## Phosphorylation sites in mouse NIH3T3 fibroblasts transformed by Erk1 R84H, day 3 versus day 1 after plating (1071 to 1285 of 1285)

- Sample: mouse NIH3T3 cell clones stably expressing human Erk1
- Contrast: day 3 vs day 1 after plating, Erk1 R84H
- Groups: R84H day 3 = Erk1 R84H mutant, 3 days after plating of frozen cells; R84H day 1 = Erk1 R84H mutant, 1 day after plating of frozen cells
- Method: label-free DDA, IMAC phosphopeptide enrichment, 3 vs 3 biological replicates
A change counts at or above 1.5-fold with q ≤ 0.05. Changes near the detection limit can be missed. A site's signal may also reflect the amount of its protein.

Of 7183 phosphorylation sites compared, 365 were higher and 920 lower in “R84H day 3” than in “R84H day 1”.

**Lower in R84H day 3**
- Tmem201 S454 – Transmembrane protein 201 [A2A8U2]: 2.3x, 3/3 agree
- R3hdm2 S923 – R3H domain-containing protein 2 [Q80TM6]: 2.3x, 3/3 agree
- Polr1f T226 – DNA-directed RNA polymerase I subunit RPA43 [Q78WZ7]: 2.3x, 3/3 agree
- Nmd3 S468 – 60S ribosomal export protein NMD3 [Q99L48]: 2.3x, 3/3 agree
- Sec16a S1342 – Protein transport protein Sec16A [E9QAT4]: 2.3x, 3/3 agree
- Gpatch4 S130 – G patch domain-containing protein 4 [Q3TFK5]: 2.3x, 2/2 agree
- Irf2bp2 S169 – Interferon regulatory factor 2-binding protein 2 [E9Q1P8]: 2.3x, 3/3 agree
- Fancd2 S10 – Fanconi anemia group D2 protein homolog [Q80V62]: 2.3x, 3/3 agree
- Sgpp1 S65 – Sphingosine-1-phosphate phosphatase 1 [Q9JI99]: 2.3x, 3/3 agree
- Aff1 S132 – AF4/FMR2 family member 1 [O88573]: 2.3x, 3/3 agree
- Ppfibp1 S595 – Liprin-beta-1 [Q8C8U0]: 2.3x, 3/3 agree
- Cby1 S20 – Protein chibby homolog 1 [Q9D1C2]: 2.3x, 3/3 agree
- Rbm26 S621 – RNA-binding protein 26 [Q6NZN0]: 2.3x, 2/2 agree
- Tpx2 S737 – Targeting protein for Xklp2 [A2APB8]: 2.3x, 3/3 agree
- Ifi204 T106 – Interferon-activable protein 204 [P0DOV2]: 2.3x, 3/3 agree
- Hjurp S463 – Holliday junction recognition protein [Q6PG16]: 2.3x, 3/3 agree
- Luc7l2 T17 – Putative RNA-binding protein Luc7-like 2 [Q7TNC4]: 2.3x, 3/3 agree
- Phkb S693 – Phosphorylase b kinase regulatory subunit beta [Q7TSH2]: 2.3x, 3/3 agree
- Tnfrsf10b S230 – Tumor necrosis factor receptor superfamily member 10B [Q9QZM4]: 2.3x, 3/3 agree
- Sfpq S33 – Splicing factor, proline- and glutamine-rich [Q8VIJ6]: 2.3x, 3/3 agree
- Epha2 S571 – Ephrin type-A receptor 2 [Q03145]: 2.3x, 3/3 agree
- Kif11 T925 – Kinesin-like protein KIF11 [Q6P9P6]: 2.3x, 3/3 agree
- Lima1 S602 – LIM domain and actin-binding protein 1 [Q9ERG0]: 2.3x, 3/3 agree
- Bag3 S404 – BAG family molecular chaperone regulator 3 [Q9JLV1]: 2.3x, 3/3 agree
- Larp1 S743 – La-related protein 1 [Q6ZQ58]: 2.3x, 3/3 agree
- Pabir1 S144 – P2R1A-PPP2R2A-interacting phosphatase regulator 1 [Q9DB52]: 2.3x, 3/3 agree
- Map4 T847 – Microtubule-associated protein 4 [P27546]: 2.3x, 3/3 agree
- Rhbdf1 S76 – Inactive rhomboid protein 1 [Q6PIX5]: 2.3x, 3/3 agree
- Nav1 S510 – Neuron navigator 1 [Q8CH77]: 2.3x, 2/2 agree
- Ociad1 S193 – OCIA domain-containing protein 1 [Q9CRD0]: 2.3x, 3/3 agree
- Palld S901 – Palladin [Q9ET54]: 2.3x, 3/3 agree
- Thoc2 S1393 – THO complex subunit 2 [B1AZI6]: 2.3x, 3/3 agree
- Frmd6 S542 – FERM domain-containing protein 6 [Q8C0V9]: 2.3x, 3/3 agree
- Map4 S901 – Microtubule-associated protein 4 [P27546]: 2.3x, 3/3 agree
- Spdl1 S558 – Protein Spindly [Q923A2]: 2.3x, 2/2 agree
- Mybbp1a S6 – Myb-binding protein 1A [Q7TPV4]: 2.2x, 3/3 agree
- Hs1bp3 S3 – HCLS1-binding protein 3 [Q3TC93]: 2.2x, 3/3 agree
- Yeats2 S464 – YEATS domain-containing protein 2 [Q3TUF7]: 2.2x, 3/3 agree
- Clspn S1133 – Claspin [Q80YR7]: 2.2x, 3/3 agree
- Patl1 T194 – Protein PAT1 homolog 1 [Q3TC46]: 2.2x, 3/3 agree
- Cdc23 T596 – Cell division cycle protein 23 homolog [Q8BGZ4]: 2.2x, 3/3 agree
- Prr14 S140 – Proline-rich protein 14 [Q7TPN9]: 2.2x, 3/3 agree
- Zc3hc1 S369 – Zinc finger C3HC-type protein 1 [Q80YV2]: 2.2x, 3/3 agree
- Numa1 T1982 – Nuclear mitotic apparatus protein 1 [E9Q7G0]: 2.2x, 3/3 agree
- Rfc1 S535 – Replication factor C subunit 1 [P35601]: 2.2x, 3/3 agree
- Aff1 S685 – AF4/FMR2 family member 1 [O88573]: 2.2x, 2/2 agree
- Nfic S343 – Nuclear factor 1 C-type [P70255]: 2.2x, 3/3 agree
- Arhgap11a S655 – Rho GTPase-activating protein 11A [Q80Y19]: 2.2x, 3/3 agree
- Tmem230 S24 – Transmembrane protein 230 [Q8CIB6]: 2.2x, 3/3 agree
- Mecp2 S229 – Methyl-CpG-binding protein 2 [Q9Z2D6]: 2.2x, 3/3 agree
- Srbd1 S174 – S1 RNA-binding domain-containing protein 1 [Q497V5]: 2.2x, 3/3 agree
- Zc3h11a S312 – Zinc finger CCCH domain-containing protein 11A [Q6NZF1]: 2.2x, 3/3 agree
- Qser1 S595 – Glutamine and serine-rich protein 1 [A0A338P6K9]: 2.2x, 3/3 agree
- Peak1 S691 – Inactive tyrosine-protein kinase PEAK1 [Q69Z38]: 2.2x, 2/2 agree
- Adam19 T781 – Disintegrin and metalloproteinase domain-containing protein 19 [O35674]: 2.2x, 3/3 agree
- Map4k4 S894 – Mitogen-activated protein kinase kinase kinase kinase 4 [P97820]: 2.2x, 3/3 agree
- Npm1 S252 – Nucleophosmin [Q61937]: 2.2x, 3/3 agree
- Epn2 S173 – Epsin-2 [Q8CHU3]: 2.2x, 3/3 agree
- Appl1 S401 – DCC-interacting protein 13-alpha [Q8K3H0]: 2.2x, 3/3 agree
- Pdxdc1 T687 – Pyridoxal-dependent decarboxylase domain-containing protein 1 [Q99K01]: 2.2x, 3/3 agree
- Cnot3 S299 – CCR4-NOT transcription complex subunit 3 [Q8K0V4]: 2.2x, 3/3 agree
- Cdan1 T70 – Codanin-1 [Q8CC12]: 2.2x, 3/3 agree
- Zc3h13 S64 – Zinc finger CCCH domain-containing protein 13 [E9Q784]: 2.2x, 3/3 agree
- Nfx1 S81 – Transcriptional repressor NF-X1 [B1AY10]: 2.2x, 3/3 agree
- Lrrfip1 S547 – Leucine-rich repeat flightless-interacting protein 1 [Q3UZ39]: 2.2x, 3/3 agree
- Myo9b S1325 – Unconventional myosin-IXb [Q9QY06]: 2.2x, 3/3 agree
- Ilrun S215 – Protein ILRUN [Q3TT38]: 2.2x, 3/3 agree
- Rai14 S914 – Ankycorbin [Q9EP71]: 2.2x, 3/3 agree
- Ankib1 S886 – Ankyrin repeat and IBR domain-containing protein 1 [Q6ZPS6]: 2.2x, 3/3 agree
- Baz1a T1366 and/or S1370 – Bromodomain adjacent to zinc finger domain protein 1A [O88379]: 2.2x, 3/3 agree
- Cdca2 S758 – Cell division cycle-associated protein 2 [Q14B71]: 2.2x, 3/3 agree
- Mia3 S1733 – Transport and Golgi organization protein 1 homolog [Q8BI84]: 2.2x, 3/3 agree
- Spag9 S1188 – C-Jun-amino-terminal kinase-interacting protein 4 [Q58A65]: 2.2x, 3/3 agree
- Sipa1l1 S1234 – Signal-induced proliferation-associated 1-like protein 1 [Q8C0T5]: 2.1x, 3/3 agree
- Tlk1 S22 – Serine/threonine-protein kinase tousled-like 1 [Q8C0V0]: 2.1x, 3/3 agree
- Polr1f S325 – DNA-directed RNA polymerase I subunit RPA43 [Q78WZ7]: 2.1x, 3/3 agree
- Cavin2 T368 – Caveolae-associated protein 2 [Q63918]: 2.1x, 3/3 agree
- Phldb1 S522 – Pleckstrin homology-like domain family B member 1 [Q6PDH0]: 2.1x, 3/3 agree
- Cdk1 T14 – Cyclin-dependent kinase 1 [P11440]: 2.1x, 3/3 agree
- Mmp10 S132 – Stromelysin-2 [O55123]: 2.1x, 2/2 agree
- Snrnp70 S226 – U1 small nuclear ribonucleoprotein 70 kDa [Q62376]: 2.1x, 3/3 agree
- Rif1 S1439 – Telomere-associated protein RIF1 [Q6PR54]: 2.1x, 3/3 agree
- Stx17 S2 – Syntaxin-17 [Q9D0I4]: 2.1x, 3/3 agree
- Nab2 S147 – NGFI-A-binding protein 2 [Q61127]: 2.1x, 3/3 agree
- Rps6 S240 – Small ribosomal subunit protein eS6 [P62754]: 2.1x, 3/3 agree
- Ect2 S367 – Protein ECT2 [Q07139]: 2.1x, 2/2 agree
- Wwc2 S1017 – Protein WWC2 [Q6NXJ0]: 2.1x, 3/3 agree
- Hnrnpc S229 – Heterogeneous nuclear ribonucleoproteins C1/C2 [Q9Z204]: 2.1x, 3/3 agree
- Syvn1 S608 – E3 ubiquitin-protein ligase synoviolin [Q9DBY1]: 2.1x, 3/3 agree
- Samd1 S150 – Sterile alpha motif domain-containing protein 1 [D3YXK1]: 2.1x, 3/3 agree
- Mprip S992 – Myosin phosphatase Rho-interacting protein [P97434]: 2.1x, 3/3 agree
- Parvb S8 – Beta-parvin [Q9ES46]: 2.1x, 3/3 agree
- Dapk1 S696 – Death-associated protein kinase 1 [Q80YE7]: 2.1x, 3/3 agree
- Tfdp1 S23 – Transcription factor Dp-1 [Q08639]: 2.1x, 3/3 agree
- Chek1 S280 – Serine/threonine-protein kinase Chk1 [O35280]: 2.1x, 3/3 agree
- Nucks1 S181 – Nuclear ubiquitous casein and cyclin-dependent kinase substrate 1 [Q80XU3]: 2.1x, 3/3 agree
- Pds5a S1174 – Sister chromatid cohesion protein PDS5 homolog A [Q6A026]: 2.1x, 3/3 agree
- Fip1l1 S235 – Pre-mRNA 3'-end-processing factor FIP1 [Q9D824]: 2.1x, 3/3 agree
- Mis18a S5 – Protein Mis18-alpha [Q9CZJ6]: 2.1x, 3/3 agree
- Tpr S2141 – Nucleoprotein TPR [F6ZDS4]: 2.1x, 3/3 agree
- Parva S8 – Alpha-parvin [Q9EPC1]: 2.1x, 3/3 agree
- Prrc2a S454 – Protein PRRC2A [Q7TSC1]: 2.1x, 3/3 agree
- Itprid2 S465 – Protein ITPRID2 [Q922B9]: 2.1x, 3/3 agree
- Ddah1 S33 – N(G),N(G)-dimethylarginine dimethylaminohydrolase 1 [Q9CWS0]: 2.1x, 3/3 agree
- Vcpip1 S767 – Deubiquitinating protein VCPIP1 [Q8CDG3]: 2.1x, 3/3 agree
- Spred1 S239 – Sprouty-related, EVH1 domain-containing protein 1 [Q924S8]: 2.1x, 3/3 agree
- Trio S1779 – Triple functional domain protein [Q0KL02]: 2.1x, 3/3 agree
- Chaf1a S310 – Chromatin assembly factor 1 subunit A [Q9QWF0]: 2.1x, 3/3 agree
- Cenpc S699 – Centromere protein C [P49452]: 2.1x, 3/3 agree
- Ncor2 S2371 – Nuclear receptor corepressor 2 [Q9WU42]: 2.1x, 3/3 agree
- Lmna S12 – Prelamin-A/C [P48678]: 2.1x, 3/3 agree
- Dnmt1 S150 – DNA (cytosine-5)-methyltransferase 1 [P13864]: 2.1x, 3/3 agree
- Sec62 T158 – Translocation protein SEC62 [Q8BU14]: 2.1x, 3/3 agree
- Mcm6 S13 – DNA replication licensing factor MCM6 [P97311]: 2.1x, 3/3 agree
- Cox4i1 S157 – Cytochrome c oxidase subunit 4 isoform 1, mitochondrial [P19783]: 2.1x, 3/3 agree
- Wdr20 S432 – WD repeat-containing protein 20 [Q9D5R2]: 2x, 3/3 agree
- Cdca8 S228 – Borealin [Q8BHX3]: 2x, 3/3 agree
- Skp2 S64 – S-phase kinase-associated protein 2 [Q9Z0Z3]: 2x, 3/3 agree
- Thrap3 S248 – Thyroid hormone receptor-associated protein 3 [Q569Z6]: 2x, 3/3 agree
- Pttg1 S162 – Securin [Q9CQJ7]: 2x, 3/3 agree
- Eif4b S425 – Eukaryotic translation initiation factor 4B [Q8BGD9]: 2x, 3/3 agree
- Aff4 S689 – AF4/FMR2 family member 4 [Q9ESC8]: 2x, 3/3 agree
- Cavin2 S288 – Caveolae-associated protein 2 [Q63918]: 2x, 3/3 agree
- Sec31a S801 – Protein transport protein Sec31A [Q3UPL0]: 2x, 3/3 agree
- Sirt2 S368 – NAD-dependent protein deacetylase sirtuin-2 [Q8VDQ8]: 2x, 2/2 agree
- Thrap3 S253 – Thyroid hormone receptor-associated protein 3 [Q569Z6]: 2x, 3/3 agree
- Mark2 S483 – Serine/threonine-protein kinase MARK2 [Q05512]: 2x, 3/3 agree
- Mta1 S576 – Metastasis-associated protein MTA1 [Q8K4B0]: 2x, 3/3 agree
- Yap1 S261 – Transcriptional coactivator YAP1 [P46938]: 2x, 3/3 agree
- Zc3hc1 S406 – Zinc finger C3HC-type protein 1 [Q80YV2]: 2x, 3/3 agree
- Etv6 S205 – Transcription factor ETV6 [P97360]: 2x, 3/3 agree
- Tp53bp1 S763 – TP53-binding protein 1 [P70399]: 2x, 3/3 agree
- Ythdf2 S39 – YTH domain-containing family protein 2 [Q91YT7]: 2x, 3/3 agree
- Casp8ap2 S560 – CASP8-associated protein 2 [Q9WUF3]: 2x, 3/3 agree
- Akap1 S103 – A-kinase anchor protein 1, mitochondrial [O08715]: 2x, 3/3 agree
- Hoxa3 S149 – Homeobox protein Hox-A3 [P02831]: 2x, 3/3 agree
- Pds5b T1368 – Sister chromatid cohesion protein PDS5 homolog B [Q4VA53]: 2x, 3/3 agree
- Znf367 S113 – Zinc finger protein 367 [Q0VDT2]: 2x, 3/3 agree
- Mef2d S251 – Myocyte-specific enhancer factor 2D [Q63943]: 2x, 3/3 agree
- Rtcb S208 – RNA-splicing ligase RtcB homolog [Q99LF4]: 2x, 3/3 agree
- Fmnl3 T95 – Formin-like protein 3 [Q6ZPF4]: 2x, 3/3 agree
- Grem2 S56 – Gremlin-2 [O88273]: 2x, 3/3 agree
- Atf1 S196 – Cyclic AMP-dependent transcription factor ATF-1 [P81269]: 2x, 3/3 agree
- Eya3 T206 – Protein phosphatase EYA3 [P97480]: 2x, 3/3 agree
- Ppfibp1 S560 – Liprin-beta-1 [Q8C8U0]: 2x, 3/3 agree
- Stx7 T79 – Syntaxin-7 [O70439]: 2x, 3/3 agree
- Znf638 S606 – Zinc finger protein 638 [Q61464]: 1.9x, 3/3 agree
- Flnb S2098 – Filamin-B [Q80X90]: 1.9x, 3/3 agree
- Atxn2 S753 – Ataxin-2 [O70305]: 1.9x, 3/3 agree
- Atrx S590 – Transcriptional regulator ATRX [Q61687]: 1.9x, 3/3 agree
- Rif1 S2144 – Telomere-associated protein RIF1 [Q6PR54]: 1.9x, 3/3 agree
- Slc16a1 S477 – Monocarboxylate transporter 1 [P53986]: 1.9x, 3/3 agree
- Wnk1 S165 – Serine/threonine-protein kinase WNK1 [P83741]: 1.9x, 3/3 agree
- Raver1 S626 – Ribonucleoprotein PTB-binding 1 [Q9CW46]: 1.9x, 3/3 agree
- Plec S1443 – Plectin [Q9QXS1]: 1.9x, 3/3 agree
- Mlf2 S237 – Myeloid leukemia factor 2 [Q99KX1]: 1.9x, 3/3 agree
- Incenp T215 and/or S218 – Inner centromere protein [Q9WU62]: 1.9x, 3/3 agree
- Spag7 S219 – Sperm-associated antigen 7 [Q7TNE3]: 1.9x, 3/3 agree
- Phf2 S899 – Lysine-specific demethylase PHF2 [Q9WTU0]: 1.9x, 3/3 agree
- Pkp4 S313 – Plakophilin-4 [Q68FH0]: 1.9x, 3/3 agree
- Bnip2 S114 – BCL2/adenovirus E1B 19 kDa protein-interacting protein 2 [O54940]: 1.9x, 3/3 agree
- Map7d1 S460 – MAP7 domain-containing protein 1 [A2AJI0]: 1.9x, 3/3 agree
- Bud13 T196 – BUD13 homolog [Q8R149]: 1.9x, 3/3 agree
- Miga2 S276 – Mitoguardin 2 [Q8BK03]: 1.9x, 3/3 agree
- Osbpl3 S272 – Oxysterol-binding protein-related protein 3 [Q9DBS9]: 1.9x, 3/3 agree
- Map1a S1580 – Microtubule-associated protein 1A [Q9QYR6]: 1.9x, 3/3 agree
- Camsap2 S1285 – Calmodulin-regulated spectrin-associated protein 2 [Q8C1B1]: 1.9x, 3/3 agree
- Vim S459 – Vimentin [P20152]: 1.9x, 3/3 agree
- Plpp3 S19 – Phospholipid phosphatase 3 [Q99JY8]: 1.9x, 3/3 agree
- Ehbp1l1 T448 – EH domain-binding protein 1-like protein 1 [Q99MS7]: 1.9x, 3/3 agree
- Pak4 S266 – Serine/threonine-protein kinase PAK 4 [Q8BTW9]: 1.9x, 3/3 agree
- Map7d1 S519 – MAP7 domain-containing protein 1 [A2AJI0]: 1.9x, 3/3 agree
- Snip1 S18 – Smad nuclear-interacting protein 1 [Q8BIZ6]: 1.9x, 3/3 agree
- Srrm2 S2075 – Serine/arginine repetitive matrix protein 2 [Q8BTI8]: 1.9x, 3/3 agree
- Egfr T695 – Epidermal growth factor receptor [Q01279]: 1.9x, 3/3 agree
- Znrf2 S75 – E3 ubiquitin-protein ligase ZNRF2 [Q71FD5]: 1.9x, 3/3 agree
- Calu S69 – Calumenin [O35887]: 1.8x, 3/3 agree
- Samhd1 S49 – Deoxynucleoside triphosphate triphosphohydrolase SAMHD1 [Q60710]: 1.8x, 3/3 agree
- Champ1 S394 – Chromosome alignment-maintaining phosphoprotein 1 [Q8K327]: 1.8x, 3/3 agree
- Adgra2 S973 – Adhesion G protein-coupled receptor A2 [Q91ZV8]: 1.8x, 3/3 agree
- Cdk1 Y15 – Cyclin-dependent kinase 1 [P11440]: 1.8x, 3/3 agree
- Anln S180 – Anillin [Q8K298]: 1.8x, 3/3 agree
- Nfix S301 – Nuclear factor 1 X-type [P70257]: 1.8x, 3/3 agree
- Wnk1 T17 – Serine/threonine-protein kinase WNK1 [P83741]: 1.8x, 3/3 agree
- Ubxn1 S200 – UBX domain-containing protein 1 [Q922Y1]: 1.8x, 3/3 agree
- Fbxo28 S344 – F-box only protein 28 [Q8BIG4]: 1.8x, 3/3 agree
- Prp4k S8 – Serine/threonine-protein kinase PRP4 homolog [Q61136]: 1.8x, 3/3 agree
- Pdzd8 S532 – PDZ domain-containing protein 8 [B9EJ80]: 1.8x, 3/3 agree
- Cdca7l T153 – Cell division cycle-associated 7-like protein [Q922M5]: 1.8x, 3/3 agree
- Yeats2 S118 – YEATS domain-containing protein 2 [Q3TUF7]: 1.8x, 3/3 agree
- Ptpn12 S396 – Tyrosine-protein phosphatase non-receptor type 12 [P35831]: 1.8x, 3/3 agree
- Zyx S336 – Zyxin [Q62523]: 1.8x, 3/3 agree
- Upf1 S1102 – Regulator of nonsense transcripts 1 [Q9EPU0]: 1.8x, 3/3 agree
- Tcof1 T803 – Treacle protein [O08784]: 1.8x, 3/3 agree
- Prrc2a T782 – Protein PRRC2A [Q7TSC1]: 1.8x, 3/3 agree
- Aimp1 S107 – Aminoacyl tRNA synthase complex-interacting multifunctional protein 1 [P31230]: 1.8x, 3/3 agree
- Kif1c S494 – Kinesin-like protein KIF1C [O35071]: 1.8x, 3/3 agree
- Ssrp1 S657 – FACT complex subunit SSRP1 [Q08943]: 1.7x, 3/3 agree
- Lrrfip1 S16 – Leucine-rich repeat flightless-interacting protein 1 [Q3UZ39]: 1.7x, 3/3 agree
- Arhgap22 S397 – Rho GTPase-activating protein 22 [Q8BL80]: 1.7x, 3/3 agree
- Rpl11 S140 – Large ribosomal subunit protein uL5 [Q9CXW4]: 1.7x, 3/3 agree
- Sipa1l3 S1538 – Signal-induced proliferation-associated 1-like protein 3 [G3X9J0]: 1.7x, 3/3 agree
- Ddx50 S85 – ATP-dependent RNA helicase DDX50 [Q99MJ9]: 1.7x, 3/3 agree
- Srrm2 S2073 – Serine/arginine repetitive matrix protein 2 [Q8BTI8]: 1.7x, 3/3 agree
- Slbp S182 – Histone RNA hairpin-binding protein [P97440]: 1.7x, 3/3 agree
- Brpf3 S437 – Bromodomain and PHD finger-containing protein 3 [B2KF05]: 1.7x, 3/3 agree
- Ints3 S993 – Integrator complex subunit 3 [Q7TPD0]: 1.7x, 3/3 agree
- Zc3hav1 S350 – Zinc finger CCCH-type antiviral protein 1 [Q3UPF5]: 1.7x, 3/3 agree
- Rtn4 S16 – Reticulon-4 [Q99P72]: 1.7x, 3/3 agree
- Rtn4 S344 – Reticulon-4 [Q99P72]: 1.7x, 3/3 agree
- Ccnd3 S264 – G1/S-specific cyclin-D3 [P30282]: 1.7x, 3/3 agree
- Clip2 S208 – CAP-Gly domain-containing linker protein 2 [Q9Z0H8]: 1.6x, 3/3 agree
- Triobp S1604 – TRIO and F-actin-binding protein [Q99KW3]: 1.6x, 3/3 agree
- Znf592 S39 – Zinc finger protein 592 [Q8BHZ4]: 1.6x, 3/3 agree
- Mllt3 S484 – Protein AF-9 [A2AM29]: 1.6x, 3/3 agree